## Homo sapiens MRFAP1L2, MORF4 family associated protein 1 like 2

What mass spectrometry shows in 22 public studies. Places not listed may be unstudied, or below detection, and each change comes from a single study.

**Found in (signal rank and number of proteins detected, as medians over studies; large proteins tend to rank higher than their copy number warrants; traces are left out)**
  Flp-In 293 cells	rank 3100 of 7700 (1 study)
  SK-MEL-28 cells	rank 3700 of 11000 (1 study)
  Huh7 cells	rank 4000 of 10000 (2 studies, 2900 to 5000)
  HAP1 cells	rank 3600 of 8500 (2 studies, 3600 to 3700)
  1321N1 cells	rank 6100 of 11000 (1 study)
  MCF7 and T47D cells	rank 5100 of 7400 (1 study)
  Flp-In T-REx 293 cells	rank 5800 of 8300 (1 study)

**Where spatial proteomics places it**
  cytosol	HEK293 cells

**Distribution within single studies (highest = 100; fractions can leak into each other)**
  Jurkat cells 100, HPB-ALL cells 76, DND-41 cells 76, CCRF-HSB-2 cells 72, down to COG-LL-394h cells 20

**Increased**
  auxin-induced UPF1 depletion (12 h) vs DMSO [human HCT116 cells with auxin-inducible degron-tagged UPF1]: 1.8× (n=3)
  auxin-induced UPF1 depletion (15 h) vs DMSO [human HCT116 cells with auxin-inducible degron-tagged UPF1]: 1.9× (n=5)
  auxin-induced UPF1 depletion (18 h) vs DMSO [human HCT116 cells with auxin-inducible degron-tagged UPF1]: 2.3× (n=5)
  auxin-induced UPF1 depletion (24 h) vs DMSO [human HCT116 cells with auxin-inducible degron-tagged UPF1]: 2.3× (n=4)
  long-term estrogen-deprived (LTED) cells in their own estrogen-free medium vs parental cells in normal medium [human MCF7 breast cancer cells]: 2.2× (n=3)
  long-term estrogen deprivation vs parental regular medium [human MCF7 breast cancer cells]: 1.7× (n=3)
  100 nM carfilzomib (4 h) vs DMSO [human OPM2 multiple myeloma cells]: 1.4× (n=3)
  3 nM carfilzomib (16 h) vs DMSO [human OPM2 multiple myeloma cells]: 1.8× (n=3)

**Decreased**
  riboflavin-deficient vs 1 µM riboflavin medium, 144 h [human A375 melanoma cells]: 2× (n=5)
  CR-1-31-B (10 nM, 36 h) vs DMSO [human A375 melanoma cells]: 2.5× (n=4)
  gefitinib (48 h) vs untreated, both with control siRNA [human A431 epidermoid carcinoma cells]: 1.7× (n=3)
  gefitinib (48 h) vs untreated, both with BCL6 siRNA [human A431 epidermoid carcinoma cells]: 1.8× (n=3)
  diclofenac plus interleukin-6 vs interleukin-6 alone [human HepG2 hepatoma cells]: 2.7× (n=3)
  tamoxifen-resistant (TAMR) vs parental, both serum-starved and unstimulated [human MCF7 breast cancer cells]: 6× (n=3)

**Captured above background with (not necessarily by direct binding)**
  FLAG-USP19 pull-down vs FLAG-MXRA8 pull-down [anti-FLAG pull-downs from human HEK293T cells]: 4.6× (n=4)

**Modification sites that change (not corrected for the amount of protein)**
  S18 phosphorylation (B2RBV5): MRTX1257 (24 h) vs DMSO [human NCI-H358 lung cancer cells]: 1.4× lower (n=4)
  S18 phosphorylation (B2RBV5): DYRK1A(WT)-SFB overexpression vs parental [human RPE-1 retinal pigment epithelial cells]: 2× lower (n=4)
  S18 phosphorylation (B2RBV5): kinase-dead DYRK1A(K188R)-SFB vs wild-type DYRK1A-SFB overexpression [human RPE-1 retinal pigment epithelial cells]: 1.8× higher (n=4)
  S18 phosphorylation (B2RBV5): 4 days vs 0 min of differentiation [human pluripotent stem cells differentiating into cerebral organoids]: 1.4× lower (n=4)
  S18 phosphorylation (B2RBV5): 8 days vs 0 min of differentiation [human pluripotent stem cells differentiating into cerebral organoids]: 1.4× lower (n=4)
  S18 and/or S21 phosphorylation (B2RBV5): 30 min anti-IgM stimulation vs unstimulated, both with DMSO solvent [human BL-2 Burkitt lymphoma cells]: 1.5× higher (n=2)
  S21 phosphorylation (B2RBV5): USP7 inhibitor (2 h) vs untreated [human retinal pigment epithelial cells]: 1.5× higher (n=3)
  S21 phosphorylation (B2RBV5): 4 days vs 0 min of differentiation [human pluripotent stem cells differentiating into cerebral organoids]: 2× lower (n=4)
  S21 phosphorylation (B2RBV5): 8 days vs 0 min of differentiation [human pluripotent stem cells differentiating into cerebral organoids]: 1.8× lower (n=4)